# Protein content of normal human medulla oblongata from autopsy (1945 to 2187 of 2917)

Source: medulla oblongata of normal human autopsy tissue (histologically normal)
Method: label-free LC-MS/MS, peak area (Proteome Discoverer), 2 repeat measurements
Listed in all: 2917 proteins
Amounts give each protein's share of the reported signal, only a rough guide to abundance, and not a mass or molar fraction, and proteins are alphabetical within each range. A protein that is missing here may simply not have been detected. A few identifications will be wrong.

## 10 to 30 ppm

| gene | protein id | name |
| --- | --- | --- |
| AAMDC | Q9H7C9 | Mth938 domain-containing protein |
| ABCF1 | Q8NE71 | ATP-binding cassette sub-family F member 1 |
| ABI1 | Q8IZP0 | Abl interactor 1 |
| ABLIM2 | Q6H8Q1 | Actin-binding LIM protein 2 |
| ABR | Q12979 | Active breakpoint cluster region-related protein |
| ACAD8 | Q9UKU7 | Isobutyryl-CoA dehydrogenase, mitochondrial |
| APPL2 | Q8NEU8 | DCC-interacting protein 13-beta |
| ATG7 | O95352 | Ubiquitin-like modifier-activating enzyme ATG7 |
| ATL1 | Q8WXF7 | Atlastin-1 |
| ATL3 | Q6DD88 | Atlastin-3 |
| BCAT1 | P54687 | Branched-chain-amino-acid aminotransferase, cytosolic |
| CA8 | P35219 | Carbonic anhydrase-related protein |
| CALML3 | P27482 | Calmodulin-like protein 3 |
| CHMP5 | Q9NZZ3 | Charged multivesicular body protein 5 |
| CKAP5 | Q14008 | Cytoskeleton-associated protein 5 |
| CLVS1 | Q8IUQ0 | Clavesin-1 |
| CLVS2 | Q5SYC1 | Clavesin-2 |
| CMAS | Q8NFW8 | N-acylneuraminate cytidylyltransferase |
| COX7A1 | P24310 | Cytochrome c oxidase subunit 7A1, mitochondrial |
| CWC27 | Q6UX04 | Spliceosome-associated protein CWC27 homolog |
| CYTH1 | Q15438 | Cytohesin-1 |
| CYTH2 | Q99418 | Cytohesin-2 |
| CYTH3 | O43739 | Cytohesin-3 |
| EGFR | P00533 | Epidermal growth factor receptor |
| EIF2AK2 | P19525 | Interferon-induced, double-stranded RNA-activated protein kinase |
| EIF4E | P06730 | Eukaryotic translation initiation factor 4E |
| ERBIN | Q96RT1 | Erbin |
| GBA1 | P04062 | Lysosomal acid glucosylceramidase |
| GCHFR | P30047 | GTP cyclohydrolase 1 feedback regulatory protein |
| GCLM | P48507 | Glutamate--cysteine ligase regulatory subunit |
| GDPD1 | Q8N9F7 | Lysophospholipase D GDPD1 |
| GGPS1 | O95749 | Geranylgeranyl pyrophosphate synthase |
| GMPS | P49915 | GMP synthase [glutamine-hydrolyzing] |
| GNB5 | O14775 | Guanine nucleotide-binding protein subunit beta-5 |
| GOLGA8T | H3BQL2 | Golgin subfamily A member 8T |
| GPHN | Q9NQX3 | Gephyrin |
| GRPEL1 | Q9HAV7 | GrpE protein homolog 1, mitochondrial |
| GSTZ1 | O43708 | Maleylacetoacetate isomerase |
| HIP1R | O75146 | Huntingtin-interacting protein 1-related protein |
| HLA-A | P04439 | HLA class I histocompatibility antigen, A alpha chain |
| HLA-B | P01889 | HLA class I histocompatibility antigen, B alpha chain |
| IGSF9B | Q9UPX0 | Protein turtle homolog B |
| KPNA4 | O00629 | Importin subunit alpha-3 |
| LARS1 | Q9P2J5 | Leucine--tRNA ligase, cytoplasmic |
| LCMT1 | Q9UIC8 | Leucine carboxyl methyltransferase 1 |
| LRRC8A | Q8IWT6 | Volume-regulated anion channel subunit LRRC8A |
| LSM8 | O95777 | U6 snRNA-associated Sm-like protein LSm8 |
| LSS | P48449 | Lanosterol synthase |
| MANBA | O00462 | Beta-mannosidase |
| MDP1 | Q86V88 | Magnesium-dependent phosphatase 1 |
| MECP2 | P51608 | Methyl-CpG-binding protein 2 |
| METAP2 | P50579 | Methionine aminopeptidase 2 |
| MLEC | Q14165 | Malectin |
| MOGS | Q13724 | Mannosyl-oligosaccharide glucosidase |
| MSRB2 | Q9Y3D2 | Methionine-R-sulfoxide reductase B2, mitochondrial |
| MT1F | P04733 | Metallothionein-1F |
| NAPRT | Q6XQN6 | Nicotinate phosphoribosyltransferase |
| NRBP2 | Q9NSY0 | Nuclear receptor-binding protein 2 |
| NUDT16L1 | Q9BRJ7 | Tudor-interacting repair regulator protein |
| NUDT2 | P50583 | Bis(5'-nucleosyl)-tetraphosphatase [asymmetrical] |
| PDPR | Q8NCN5 | Pyruvate dehydrogenase phosphatase regulatory subunit, mitochondrial |
| PLAA | Q9Y263 | Phospholipase A-2-activating protein |
| PLXNB2 | O15031 | Plexin-B2 |
| POR | P16435 | NADPH--cytochrome P450 reductase |
| PPFIA1 | Q13136 | Liprin-alpha-1 |
| PPFIA2 | O75334 | Liprin-alpha-2 |
| PPFIA3 | O75145 | Liprin-alpha-3 |
| PPFIA4 | O75335 | Liprin-alpha-4 |
| PPID | Q08752 | Peptidyl-prolyl cis-trans isomerase D |
| PPM1H | Q9ULR3 | Protein phosphatase 1H |
| PPP2R5A | Q15172 | Serine/threonine-protein phosphatase 2A 56 kDa regulatory subunit alpha isoform |
| PPP2R5B | Q15173 | Serine/threonine-protein phosphatase 2A 56 kDa regulatory subunit beta isoform |
| PREB | Q9HCU5 | Guanine nucleotide-exchange factor SEC12 |
| PSMC1 | P62191 | 26S proteasome regulatory subunit 4 |
| PSMC5 | P62195 | 26S proteasome regulatory subunit 8 |
| PTPRD | P23468 | Receptor-type tyrosine-protein phosphatase delta |
| PTRHD1 | Q6GMV3 | Putative peptidyl-tRNA hydrolase PTRHD1 |
| RALB | P11234 | Ras-related protein Ral-B |
| RHOT2 | Q8IXI1 | Mitochondrial Rho GTPase 2 |
| ROCK1 | Q13464 | Rho-associated protein kinase 1 |
| RPL17 | P18621 | Large ribosomal subunit protein uL22 |
| RPS4Y1 | P22090 | Small ribosomal subunit protein eS4, Y isoform 1 |
| RRAGA | Q7L523 | Ras-related GTP-binding protein A |
| SAR1A | Q9NR31 | Small COPII coat GTPase SAR1A |
| SLC12A2 | P55011 | Solute carrier family 12 member 2 |
| SMYD5 | Q6GMV2 | Protein-lysine N-trimethyltransferase SMYD5 |
| SNX18 | Q96RF0 | Sorting nexin-18 |
| SORL1 | Q92673 | Sortilin-related receptor |
| STAT1 | P42224 | Signal transducer and activator of transcription 1-alpha/beta |
| STRBP | Q96SI9 | Spermatid perinuclear RNA-binding protein |
| STXBP5 | Q5T5C0 | Syntaxin-binding protein 5 |
| SUSD2 | Q9UGT4 | Sushi domain-containing protein 2 |
| TARS3 | A2RTX5 | Threonine--tRNA ligase 2, cytoplasmic |
| TBC1D13 | Q9NVG8 | TBC1 domain family member 13 |
| TECR | Q9NZ01 | Very-long-chain enoyl-CoA reductase |
| TIPRL | O75663 | TIP41-like protein |
| TOM1L2 | Q6ZVM7 | TOM1-like protein 2 |
| UBE2L6 | O14933 | Ubiquitin/ISG15-conjugating enzyme E2 L6 |
| UBQLN1 | Q9UMX0 | Ubiquilin-1 |
| VPS26B | Q4G0F5 | Vacuolar protein sorting-associated protein 26B |
| WDR26 | Q9H7D7 | WD repeat-containing protein 26 |
| WFS1 | O76024 | Wolframin |
| YKT6 | O15498 | Synaptobrevin homolog YKT6 |

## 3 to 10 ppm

| gene | accession | protein |
| --- | --- | --- |
| AASDHPPT | Q9NRN7 | L-aminoadipate-semialdehyde dehydrogenase-phosphopantetheinyl transferase |
| ABCD3 | P28288 | ATP-binding cassette sub-family D member 3 |
| ACSS1 | Q9NUB1 | Acetyl-coenzyme A synthetase 2-like, mitochondrial |
| ACSS3 | Q9H6R3 | Acyl-CoA synthetase short-chain family member 3, mitochondrial |
| ADAM23 | O75077 | Disintegrin and metalloproteinase domain-containing protein 23 |
| AFDN | P55196 | Afadin |
| AGAP3 | Q96P47 | Arf-GAP with GTPase, ANK repeat and PH domain-containing protein 3 |
| AIF1L | Q9BQI0 | Allograft inflammatory factor 1-like |
| ARFGAP1 | Q8N6T3 | ADP-ribosylation factor GTPase-activating protein 1 |
| ATP9A | O75110 | Probable phospholipid-transporting ATPase IIA |
| AVIL | O75366 | Advillin |
| B4GAT1 | O43505 | Beta-1,4-glucuronyltransferase 1 |
| CADPS2 | Q86UW7 | Calcium-dependent secretion activator 2 |
| CALU | O43852 | Calumenin |
| CDK1 | P06493 | Cyclin-dependent kinase 1 |
| CDK14 | O94921 | Cyclin-dependent kinase 14 |
| CDK15 | Q96Q40 | Cyclin-dependent kinase 15 |
| CDK17 | Q00537 | Cyclin-dependent kinase 17 |
| CDK2 | P24941 | Cyclin-dependent kinase 2 |
| CDK4 | P11802 | Cyclin-dependent kinase 4 |
| CDK6 | Q00534 | Cyclin-dependent kinase 6 |
| CDK9 | P50750 | Cyclin-dependent kinase 9 |
| COMMD2 | Q86X83 | COMM domain-containing protein 2 |
| COPB1 | P53618 | Coatomer subunit beta |
| CRABP2 | P29373 | Cellular retinoic acid-binding protein 2 |
| CSDE1 | O75534 | Cold shock domain-containing protein E1 |
| CSK | P41240 | Tyrosine-protein kinase CSK |
| CTH | P32929 | Cystathionine gamma-lyase |
| CUL2 | Q13617 | Cullin-2 |
| CUL4B | Q13620 | Cullin-4B |
| CYB5B | O43169 | Cytochrome b5 type B |
| DAD1 | P61803 | Dolichyl-diphosphooligosaccharide--protein glycosyltransferase subunit DAD1 |
| DCAF7 | P61962 | DDB1- and CUL4-associated factor 7 |
| DDOST | P39656 | Dolichyl-diphosphooligosaccharide--protein glycosyltransferase 48 kDa subunit |
| DHRS7 | Q9Y394 | Dehydrogenase/reductase SDR family member 7 |
| DIP2A | Q14689 | Disco-interacting protein 2 homolog A |
| DIP2C | Q9Y2E4 | Disco-interacting protein 2 homolog C |
| DLG4 | P78352 | Disks large homolog 4 |
| DMTN | Q08495 | Dematin |
| DNAJC8 | O75937 | DnaJ homolog subfamily C member 8 |
| DRG1 | Q9Y295 | Developmentally-regulated GTP-binding protein 1 |
| ECI1 | P42126 | Enoyl-CoA delta isomerase 1, mitochondrial |
| EFHD1 | Q9BUP0 | EF-hand domain-containing protein D1 |
| EIF3E | P60228 | Eukaryotic translation initiation factor 3 subunit E |
| EIF3I | Q13347 | Eukaryotic translation initiation factor 3 subunit I |
| EIF4G1 | Q04637 | Eukaryotic translation initiation factor 4 gamma 1 |
| ENPP4 | Q9Y6X5 | Bis(5'-adenosyl)-triphosphatase ENPP4 |
| ERLEC1 | Q96DZ1 | Endoplasmic reticulum lectin 1 |
| FAM114A1 | Q8IWE2 | Protein NOXP20 |
| FAM98B | Q52LJ0 | Protein FAM98B |
| FECH | P22830 | Ferrochelatase, mitochondrial |
| FGFR4 | P22455 | Fibroblast growth factor receptor 4 |
| FGR | P09769 | Tyrosine-protein kinase Fgr |
| FNTA | P49354 | Protein farnesyltransferase/geranylgeranyltransferase type-1 subunit alpha |
| FSD1 | Q9BTV5 | Fibronectin type III and SPRY domain-containing protein 1 |
| FSD1L | Q9BXM9 | FSD1-like protein |
| FUS | P35637 | RNA-binding protein FUS |
| GAD2 | Q05329 | Glutamate decarboxylase 2 |
| GOLPH3 | Q9H4A6 | Golgi phosphoprotein 3 |
| GPC5 | P78333 | Glypican-5 |
| HECTD3 | Q5T447 | E3 ubiquitin-protein ligase HECTD3 |
| HNRNPUL2 | Q1KMD3 | Heterogeneous nuclear ribonucleoprotein U-like protein 2 |
| ITIH4 | Q14624 | Inter-alpha-trypsin inhibitor heavy chain H4 |
| KCNA1 | Q09470 | Potassium voltage-gated channel subfamily A member 1 |
| KCNA2 | P16389 | Potassium voltage-gated channel subfamily A member 2 |
| KIF21B | O75037 | Kinesin-like protein KIF21B |
| KIF27 | Q86VH2 | Kinesin-like protein KIF27 |
| KIF7 | Q2M1P5 | Kinesin-like protein KIF7 |
| KRT9 | P35527 | Keratin, type I cytoskeletal 9 |
| L1CAM | P32004 | Neural cell adhesion molecule L1 |
| LACTB2 | Q53H82 | Endoribonuclease LACTB2 |
| LCK | P06239 | Tyrosine-protein kinase Lck |
| LMNB1 | P20700 | Lamin-B1 |
| LXN | Q9BS40 | Latexin |
| MAP1S | Q66K74 | Microtubule-associated protein 1S |
| MAP7D1 | Q3KQU3 | MAP7 domain-containing protein 1 |
| MELK | Q14680 | Maternal embryonic leucine zipper kinase |
| MON2 | Q7Z3U7 | Protein MON2 homolog |
| MRI1 | Q9BV20 | Methylthioribose-1-phosphate isomerase |
| MRPL12 | P52815 | Large ribosomal subunit protein bL12m |
| MTM1 | Q13496 | Myotubularin |
| MYO6 | Q9UM54 | Unconventional myosin-VI |
| NDUFA12 | Q9UI09 | NADH dehydrogenase [ubiquinone] 1 alpha subcomplex subunit 12 |
| NDUFA8 | P51970 | NADH dehydrogenase [ubiquinone] 1 alpha subcomplex subunit 8 |
| NDUFAF4 | Q9P032 | NADH dehydrogenase [ubiquinone] 1 alpha subcomplex assembly factor 4 |
| NTMT1 | Q9BV86 | N-terminal Xaa-Pro-Lys N-methyltransferase 1 |
| NUDCD3 | Q8IVD9 | NudC domain-containing protein 3 |
| PARVB | Q9HBI1 | Beta-parvin |
| PDPK1 | O15530 | 3-phosphoinositide-dependent protein kinase 1 |
| PITHD1 | Q9GZP4 | PITH domain-containing protein 1 |
| PMPCA | Q10713 | Mitochondrial-processing peptidase subunit alpha |
| PNPLA6 | Q8IY17 | Patatin-like phospholipase domain-containing protein 6 |
| PPM1E | Q8WY54 | Protein phosphatase 1E |
| PRCP | P42785 | Lysosomal Pro-X carboxypeptidase |
| PREX1 | Q8TCU6 | Phosphatidylinositol 3,4,5-trisphosphate-dependent Rac exchanger 1 protein |
| PSMB9 | P28065 | Proteasome subunit beta type-9 |
| PSMD13 | Q9UNM6 | 26S proteasome non-ATPase regulatory subunit 13 |
| PSMD9 | O00233 | 26S proteasome non-ATPase regulatory subunit 9 |
| PTMS | P20962 | Parathymosin |
| RBP4 | P02753 | Retinol-binding protein 4 |
| REXO2 | Q9Y3B8 | Oligoribonuclease, mitochondrial |
| RMDN1 | Q96DB5 | Regulator of microtubule dynamics protein 1 |
| RPH3A | Q9Y2J0 | Rabphilin-3A |
| RPL27 | P61353 | Large ribosomal subunit protein eL27 |
| RPS6KA2 | Q15349 | Ribosomal protein S6 kinase alpha-2 |
| RPS6KA5 | O75582 | Ribosomal protein S6 kinase alpha-5 |
| S100A16 | Q96FQ6 | Protein S100-A16 |
| S1PR1 | P21453 | Sphingosine 1-phosphate receptor 1 |
| SCD5 | Q86SK9 | Stearoyl-CoA desaturase 5 |
| SDR39U1 | Q9NRG7 | Epimerase family protein SDR39U1 |
| SDSL | Q96GA7 | Serine dehydratase-like |
| SERPINB8 | P50452 | Serpin B8 |
| SERPINB9 | P50453 | Serpin B9 |
| SERPING1 | P05155 | Plasma protease C1 inhibitor |
| SETD3 | Q86TU7 | Actin-histidine N-methyltransferase |
| SF3B2 | Q13435 | Splicing factor 3B subunit 2 |
| SF3B3 | Q15393 | Splicing factor 3B subunit 3 |
| SGIP1 | Q9BQI5 | SH3-containing GRB2-like protein 3-interacting protein 1 |
| SHPK | Q9UHJ6 | Sedoheptulokinase |
| SLC25A18 | Q9H1K4 | Mitochondrial glutamate carrier 2 |
| SLC32A1 | Q9H598 | Vesicular inhibitory amino acid transporter |
| STAM | Q92783 | Signal transducing adapter molecule 1 |
| STXBP6 | Q8NFX7 | Syntaxin-binding protein 6 |
| TARDBP | Q13148 | TAR DNA-binding protein 43 |
| TBC1D24 | Q9ULP9 | TBC1 domain family member 24 |
| THEM6 | Q8WUY1 | Protein THEM6 |
| TK2 | O00142 | Thymidine kinase 2, mitochondrial |
| TMEM126A | Q9H061 | Transmembrane protein 126A |
| TPD52L1 | Q16890 | Tumor protein D53 |
| UBQLN2 | Q9UHD9 | Ubiquilin-2 |
| UBQLN4 | Q9NRR5 | Ubiquilin-4 |
| UGT8 | Q16880 | 2-hydroxyacylsphingosine 1-beta-galactosyltransferase |
| UROD | P06132 | Uroporphyrinogen decarboxylase |
| USP9X | Q93008 | Ubiquitin carboxyl-terminal hydrolase 9X |
| VPS13C | Q709C8 | Intermembrane lipid transfer protein VPS13C |
| VPS26C | O14972 | Vacuolar protein sorting-associated protein 26C |
| VPS4A | Q9UN37 | Vacuolar protein sorting-associated protein 4A |
| VWA5A | O00534 | von Willebrand factor A domain-containing protein 5A |
| WASHC2A | Q641Q2 | WASH complex subunit 2A |
| WASHC2C | Q9Y4E1 | WASH complex subunit 2C |